CG10565 (CG10565, isoform A) in Drosophila melanogaster

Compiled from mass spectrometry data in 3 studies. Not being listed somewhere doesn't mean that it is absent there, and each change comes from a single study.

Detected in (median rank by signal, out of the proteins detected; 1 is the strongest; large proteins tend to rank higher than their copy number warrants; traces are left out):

- whole body; no. 1100 of 3100 (1 study)

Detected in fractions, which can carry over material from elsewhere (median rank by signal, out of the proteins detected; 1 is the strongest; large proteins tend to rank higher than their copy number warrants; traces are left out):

- embryo, nucleus; no. 560 of 3600 (1 study)
- S2 cells, lipid droplets; no. 1100 of 4100 (1 study)